## Proteome of BCaPMT10 human prostate cancer cells under DMSO vehicle (1 to 271 of 7071)

Cultured BCaPMT10 human prostate cancer cells were given the vehicle DMSO alone, then scraped, washed and lysed for label-free proteomics. These cells are the untreated baseline of a workflow that profiles the cells and their conditioned medium side by side.

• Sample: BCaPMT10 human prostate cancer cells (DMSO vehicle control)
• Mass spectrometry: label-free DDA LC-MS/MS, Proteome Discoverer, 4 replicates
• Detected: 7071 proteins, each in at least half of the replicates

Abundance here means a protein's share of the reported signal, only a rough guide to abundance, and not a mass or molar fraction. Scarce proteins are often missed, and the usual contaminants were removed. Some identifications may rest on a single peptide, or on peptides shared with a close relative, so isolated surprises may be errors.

rank	gene	protein name	abundance (%)
1	KRT8	Keratin, type II cytoskeletal 8	2.6
2	H2BC21	Histone H2B type 2-E	2.3
3	ACTG1	Actin, cytoplasmic 2	2.2
4	HSPA5	Endoplasmic reticulum chaperone BiP	1.7
5	PLEC	Plectin	1.5
6	KRT18	Keratin, type I cytoskeletal 18	1.4
7	HSP90B1	Endoplasmin	1.2
8	HYOU1	Hypoxia up-regulated protein 1	1.2
9	H4C1	Histone H4	1.1
10	HNRNPA2B1	Heterogeneous nuclear ribonucleoproteins A2/B1	1.1
11	H2AX	Histone H2AX	1
12	NPM1	Nucleophosmin	0.97
13	ANXA2	Annexin A2	0.96
14	LMNA	Prelamin-A/C	0.94
15	HSPD1	60 kDa heat shock protein, mitochondrial	0.92
16	H3-3A	Histone H3.3	0.88
17	HSPA9	Stress-70 protein, mitochondrial	0.86
18	KRT7	Keratin, type II cytoskeletal 7	0.77
19	PDIA3	Protein disulfide-isomerase A3	0.75
20	ANXA2P2	Putative annexin A2-like protein	0.74
21	KRT19	Keratin, type I cytoskeletal 19	0.69
22	H3-5	Histone H3.3C	0.69
23	P4HB	Protein disulfide-isomerase	0.67
24	HSPA8	Heat shock cognate 71 kDa protein	0.58
25	PRKDC	DNA-dependent protein kinase catalytic subunit	0.57
26	SLC25A5	ADP/ATP translocase 2	0.56
27	H2AC20	Histone H2A type 2-C	0.51
28	H2AC11	Histone H2A type 1	0.51
29	NCL	Nucleolin	0.5
30	CALR	Calreticulin	0.42
31	HNRNPM	Heterogeneous nuclear ribonucleoprotein M	0.41
32	SLC3A2	Amino acid transporter heavy chain SLC3A2	0.4
33	HNRNPC	Heterogeneous nuclear ribonucleoproteins C1/C2	0.4
34	HNRNPU	Heterogeneous nuclear ribonucleoprotein U	0.38
35	HSP90AA1	Heat shock protein HSP 90-alpha	0.37
36	HNRNPA1	Heterogeneous nuclear ribonucleoprotein A1	0.37
37	POTEKP	Putative beta-actin-like protein 3	0.36
38	AHNAK	Neuroblast differentiation-associated protein AHNAK	0.36
39	MDH2	Malate dehydrogenase, mitochondrial	0.36
40	GAPDH	Glyceraldehyde-3-phosphate dehydrogenase	0.35
41	FLNA	Filamin-A	0.34
42	CANX	Calnexin	0.34
43	HNRNPK	Heterogeneous nuclear ribonucleoprotein K	0.32
44	ATP2A2	Sarcoplasmic/endoplasmic reticulum calcium ATPase 2	0.31
45	ATP1A1	Sodium/potassium-transporting ATPase subunit alpha-1	0.31
46	PPIB	Peptidyl-prolyl cis-trans isomerase B	0.31
47	ATP5F1A	ATP synthase F(1) complex subunit alpha, mitochondrial	0.3
48	PDIA4	Protein disulfide-isomerase A4	0.3
49	ATP5F1B	ATP synthase F(1) complex subunit beta, mitochondrial	0.29
50	NUP205	Nuclear pore complex protein Nup205	0.29
51	CSE1L	Exportin-2	0.28
52	GOT2	Aspartate aminotransferase, mitochondrial	0.28
53	HSP90B2P	Putative endoplasmin-like protein	0.27
54	GCN1	Stalled ribosome sensor GCN1	0.26
55	DPYSL5	Dihydropyrimidinase-related protein 5	0.26
56	DHX9	ATP-dependent RNA helicase A	0.25
57	RPN1	Dolichyl-diphosphooligosaccharide--protein glycosyltransferase subunit 1	0.25
58	HSPE1	10 kDa heat shock protein, mitochondrial	0.25
59	CLTC	Clathrin heavy chain 1	0.25
60	H1-2	Histone H1.2	0.25
61	EEF1A1	Elongation factor 1-alpha 1	0.24
62	EEF1A1P5	Putative elongation factor 1-alpha-like 3	0.24
63	PTBP1	Polypyrimidine tract-binding protein 1	0.24
64	LRPPRC	Leucine-rich PPR motif-containing protein, mitochondrial	0.23
65	PDIA6	Protein disulfide-isomerase A6	0.23
66	H2BC18	Histone H2B type 2-F	0.23
67	SHMT2	Serine hydroxymethyltransferase, mitochondrial	0.22
68	HNRNPA1L2	Heterogeneous nuclear ribonucleoprotein A1-like 2	0.22
69	MYOF	Myoferlin	0.22
70	TUFM	Elongation factor Tu, mitochondrial	0.22
71	VDAC1	Non-selective voltage-gated ion channel VDAC1	0.21
72	KSR2	Kinase suppressor of Ras 2	0.21
73	SFPQ	Splicing factor, proline- and glutamine-rich	0.21
74	HNRNPCL3	Heterogeneous nuclear ribonucleoprotein C-like 3	0.2
75	FLNB	Filamin-B	0.2
76	GANAB	Neutral alpha-glucosidase AB	0.19
77	LMNB1	Lamin-B1	0.19
78	DSP	Desmoplakin	0.19
79	SPTAN1	Spectrin alpha chain, non-erythrocytic 1	0.19
80	NONO	Non-POU domain-containing octamer-binding protein	0.18
81	MATR3	Matrin-3	0.18
82	PKM	Pyruvate kinase PKM	0.18
83	KTN1	Kinectin	0.17
84	HNRNPD	Heterogeneous nuclear ribonucleoprotein D0	0.17
85	SYNCRIP	Heterogeneous nuclear ribonucleoprotein Q	0.17
86	SPTBN1	Spectrin beta chain, non-erythrocytic 1	0.17
87	HNRNPL	Heterogeneous nuclear ribonucleoprotein L	0.17
88	RAB1B	Ras-related protein Rab-1B	0.17
89	SERPINH1	Serpin H1	0.17
90	HNRNPH1	Heterogeneous nuclear ribonucleoprotein H	0.16
91	PLOD2	Procollagen-lysine,2-oxoglutarate 5-dioxygenase 2	0.16
92	ILF3	Interleukin enhancer-binding factor 3	0.16
93	SLC25A3	Solute carrier family 25 member 3	0.16
94	PARP1	Poly [ADP-ribose] polymerase 1	0.16
95	RBMX	RNA-binding motif protein, X chromosome	0.16
96	CAV1	Caveolin-1	0.16
97	HSPA1B	Heat shock 70 kDa protein 1B	0.16
98	DDX5	Probable ATP-dependent RNA helicase DDX5	0.16
99	ARCN1	Coatomer subunit delta	0.15
100	PXDN	Peroxidasin homolog	0.15
101	XRCC5	X-ray repair cross-complementing protein 5	0.15
102	FASN	Fatty acid synthase	0.15
103	HSP90AB1	Heat shock protein HSP 90-beta	0.15
104	PHB1	Prohibitin 1	0.15
105	VDAC2	Non-selective voltage-gated ion channel VDAC2	0.15
106	ACTBL2	Beta-actin-like protein 2	0.14
107	ACTC1	Actin, alpha cardiac muscle 1	0.14
108	ACTG2	Actin, gamma-enteric smooth muscle	0.14
109	TUBB4B	Tubulin beta-4B chain	0.14
110	XRCC6	X-ray repair cross-complementing protein 6	0.14
111	NUMA1	Nuclear mitotic apparatus protein 1	0.14
112	VCP	Transitional endoplasmic reticulum ATPase	0.14
113	SLC25A31	ADP/ATP translocase 4	0.14
114	LMNB2	Lamin-B2	0.14
115	INA	Alpha-internexin	0.14
116	HADHA	Trifunctional enzyme subunit alpha, mitochondrial	0.13
117	ALDOA	Fructose-bisphosphate aldolase A	0.13
118	PHB2	Prohibitin-2	0.13
119	SNRNP200	U5 small nuclear ribonucleoprotein 200 kDa helicase	0.13
120	HNRNPA3	Heterogeneous nuclear ribonucleoprotein A3	0.13
121	TRIM29	Tripartite motif-containing protein 29	0.13
122	ENO1	Alpha-enolase	0.13
123	TUBA1C	Tubulin alpha-1C chain	0.12
124	RPL3	Large ribosomal subunit protein uL3	0.12
125	DDX21	Nucleolar RNA helicase 2	0.12
126	CKAP4	Cytoskeleton-associated protein 4	0.12
127	DHCR24	Delta(24)-sterol reductase	0.12
128	PRPF8	Pre-mRNA-processing-splicing factor 8	0.12
129	RPS3A	Small ribosomal subunit protein eS1	0.12
130	MYH9	Myosin-9	0.12
131	ALDH18A1	Delta-1-pyrroline-5-carboxylate synthase	0.12
132	RACK1	Small ribosomal subunit protein RACK1	0.11
133	YWHAE	14-3-3 protein epsilon	0.11
134	RAB1C	Putative Ras-related protein Rab-1C	0.11
135	LDHA	L-lactate dehydrogenase A chain	0.11
136	H1-6	Histone H1t	0.11
137	LSM7	U6 snRNA-associated Sm-like protein LSm7	0.11
138	BCAP31	B-cell receptor-associated protein 31	0.11
139	OAT	Ornithine aminotransferase, mitochondrial	0.11
140	RPL4	Large ribosomal subunit protein uL4	0.11
141	ATP1A3	Sodium/potassium-transporting ATPase subunit alpha-3	0.11
142	ZFYVE26	Zinc finger FYVE domain-containing protein 26	0.11
143	TOP1	DNA topoisomerase 1	0.11
144	PRKCSH	Glucosidase 2 subunit beta	0.1
145	TPR	Nucleoprotein TPR	0.1
146	TKT	Transketolase	0.1
147	DDX39B	Spliceosome RNA helicase DDX39B	0.1
148	GLUD1	Glutamate dehydrogenase 1, mitochondrial	0.1
149	CFL1	Cofilin-1	0.1
150	RPS3	Small ribosomal subunit protein uS3	0.1
151	TPI1	Triosephosphate isomerase	0.1
152	RAB7A	Ras-related protein Rab-7a	0.1
153	SND1	Staphylococcal nuclease domain-containing protein 1	0.099
154	EEF2	Elongation factor 2	0.099
155	JUP	Junction plakoglobin	0.098
156	ITGB4	Integrin beta-4	0.098
157	CS	Citrate synthase, mitochondrial	0.097
158	HSP90AA2P	Heat shock protein HSP 90-alpha A2	0.097
159	RPS4X	Small ribosomal subunit protein eS4, X isoform	0.097
160	HSD17B10	3-hydroxyacyl-CoA dehydrogenase type-2	0.096
161	RPS7	Small ribosomal subunit protein eS7	0.095
162	RALY	RNA-binding protein Raly	0.094
163	ATP2A1	Sarcoplasmic/endoplasmic reticulum calcium ATPase 1	0.094
164	TRAP1	Heat shock protein 75 kDa, mitochondrial	0.094
165	SF3B3	Splicing factor 3B subunit 3	0.093
166	SRSF1	Serine/arginine-rich splicing factor 1	0.092
167	CCT5	T-complex protein 1 subunit epsilon	0.091
168	RPN2	Dolichyl-diphosphooligosaccharide--protein glycosyltransferase subunit 2	0.09
169	RPLP2	Large ribosomal subunit protein P2	0.09
170	IMMT	MICOS complex subunit MIC60	0.089
171	ACLY	ATP-citrate synthase	0.089
172	UTP20	Small subunit processome component 20 homolog	0.089
173	RPL13	Large ribosomal subunit protein eL13	0.088
174	PABPC1	Polyadenylate-binding protein 1	0.088
175	RRBP1	Ribosome-binding protein 1	0.087
176	ACTN4	Alpha-actinin-4	0.087
177	SF3B1	Splicing factor 3B subunit 1	0.087
178	EEF1G	Elongation factor 1-gamma	0.087
179	RBM14	RNA-binding protein 14	0.086
180	UQCRC1	Cytochrome b-c1 complex subunit 1, mitochondrial	0.086
181	PRDX3	Thioredoxin-dependent peroxide reductase, mitochondrial	0.086
182	BANF1	Barrier-to-autointegration factor	0.086
183	RPL6	Large ribosomal subunit protein eL6	0.086
184	SCP2	Sterol carrier protein 2	0.085
185	OR1F2P	Putative olfactory receptor 1F2	0.085
186	CNTNAP4	Contactin-associated protein-like 4	0.084
187	TMED9	Transmembrane emp24 domain-containing protein 9	0.084
188	PRDX1	Peroxiredoxin-1	0.084
189	DHCR7	7-dehydrocholesterol reductase	0.083
190	HNRNPR	Heterogeneous nuclear ribonucleoprotein R	0.083
191	MLC1	Membrane protein MLC1	0.083
192	NOLC1	Nucleolar and coiled-body phosphoprotein 1	0.082
193	PREP	Prolyl endopeptidase	0.081
194	EFTUD2	116 kDa U5 small nuclear ribonucleoprotein component	0.081
195	RPS27A	Ubiquitin-ribosomal protein eS31 fusion protein	0.08
196	MYBBP1A	Myb-binding protein 1A	0.079
197	CALM3	Calmodulin-3	0.079
198	ILF2	Interleukin enhancer-binding factor 2	0.079
199	ALCAM	CD166 antigen	0.079
200	LRPAP1	Alpha-2-macroglobulin receptor-associated protein	0.078
201	ECHS1	Enoyl-CoA hydratase, mitochondrial	0.078
202	SLC7A5	Large neutral amino acids transporter small subunit 1	0.078
203	DDOST	Dolichyl-diphosphooligosaccharide--protein glycosyltransferase 48 kDa subunit	0.077
204	TFRC	Transferrin receptor protein 1	0.077
205	ANKRD52	Serine/threonine-protein phosphatase 6 regulatory ankyrin repeat subunit C	0.077
206	DHX15	ATP-dependent RNA helicase DHX15	0.077
207	PGK1	Phosphoglycerate kinase 1	0.077
208	SDHA	Succinate dehydrogenase [ubiquinone] flavoprotein subunit, mitochondrial	0.077
209	RPL5	Large ribosomal subunit protein uL18	0.076
210	ETFA	Electron transfer flavoprotein subunit alpha, mitochondrial	0.076
211	SRSF9	Serine/arginine-rich splicing factor 9	0.076
212	TRIM28	Transcription intermediary factor 1-beta	0.076
213	PRPF19	Pre-mRNA-processing factor 19	0.075
214	ACSL3	Fatty acid CoA ligase Acsl3	0.075
215	KPNB1	Importin subunit beta-1	0.075
216	H1-5	Histone H1.5	0.074
217	AGR2	Anterior gradient protein 2 homolog	0.074
218	UBA1	Ubiquitin-like modifier-activating enzyme 1	0.074
219	RTN4	Reticulon-4	0.074
220	USP17L15	Ubiquitin carboxyl-terminal hydrolase 17-like protein 15	0.073
221	CYCS	Cytochrome c	0.073
222	ADGRG6	Adhesion G-protein coupled receptor G6	0.073
223	RPLP0	Large ribosomal subunit protein uL10	0.072
224	CAVIN1	Caveolae-associated protein 1	0.072
225	HNRNPAB	Heterogeneous nuclear ribonucleoprotein A/B	0.072
226	FH	Fumarate hydratase, mitochondrial	0.072
227	CCT2	T-complex protein 1 subunit beta	0.071
228	SRP72	Signal recognition particle subunit SRP72	0.071
229	LAMB3	Laminin subunit beta-3	0.07
230	PYGL	Glycogen phosphorylase, liver form	0.07
231	RPL8	Large ribosomal subunit protein uL2	0.07
232	GLUD2	Glutamate dehydrogenase 2, mitochondrial	0.07
233	RPL12	Large ribosomal subunit protein uL11	0.07
234	HADHB	Trifunctional enzyme subunit beta, mitochondrial	0.069
235	RAN	GTP-binding nuclear protein Ran	0.069
236	RPS2	Small ribosomal subunit protein uS5	0.069
237	EIF4A1	Eukaryotic initiation factor 4A-I	0.068
238	UBC	Polyubiquitin-C	0.068
239	CTNNA1	Catenin alpha-1	0.068
240	ANXA1	Annexin A1	0.068
241	SRSF7	Serine/arginine-rich splicing factor 7	0.068
242	YWHAZ	14-3-3 protein zeta/delta	0.068
243	S100A11	Protein S100-A11	0.068
244	LAMC2	Laminin subunit gamma-2	0.067
245	GNB2	Guanine nucleotide-binding protein G(I)/G(S)/G(T) subunit beta-2	0.067
246	ACO2	Aconitate hydratase, mitochondrial	0.066
247	ERO1A	ERO1-like protein alpha	0.066
248	SAFB	Scaffold attachment factor B1	0.065
249	SRSF6	Serine/arginine-rich splicing factor 6	0.065
250	GDI2	Rab GDP dissociation inhibitor beta	0.065
251	TXNDC5	Thioredoxin domain-containing protein 5	0.065
252	NSDHL	Sterol-4-alpha-carboxylate 3-dehydrogenase, decarboxylating	0.065
253	P4HA1	Prolyl 4-hydroxylase subunit alpha-1	0.065
254	UQCRC2	Cytochrome b-c1 complex subunit 2, mitochondrial	0.065
255	HM13	Signal peptide peptidase	0.064
256	RPSA	Small ribosomal subunit protein uS2	0.064
257	ERP44	Endoplasmic reticulum resident protein 44	0.063
258	RPS19	Small ribosomal subunit protein eS19	0.063
259	RPS12	Small ribosomal subunit protein eS12	0.063
260	SF3B2	Splicing factor 3B subunit 2	0.062
261	KHSRP	Far upstream element-binding protein 2	0.062
262	VCL	Vinculin	0.062
263	HSP90AA5P	Putative heat shock protein HSP 90-alpha A5	0.061
264	MTHFD1	C-1-tetrahydrofolate synthase, cytoplasmic	0.061
265	HNRNPH3	Heterogeneous nuclear ribonucleoprotein H3	0.061
266	MYO1B	Unconventional myosin-Ib	0.061
267	SRSF3	Serine/arginine-rich splicing factor 3	0.06
268	CD44	CD44 antigen	0.06
269	LDHB	L-lactate dehydrogenase B chain	0.06
270	COX4I1	Cytochrome c oxidase subunit 4 isoform 1, mitochondrial	0.059
271	MAN2A1	Alpha-mannosidase 2	0.059

Simple-epithelial keratins (KRT8, KRT18, KRT7, KRT19) rank near the top alongside core histones and ER chaperones such as BiP, endoplasmin and HYOU1. This fits a carcinoma-derived epithelial line with an active secretory pathway.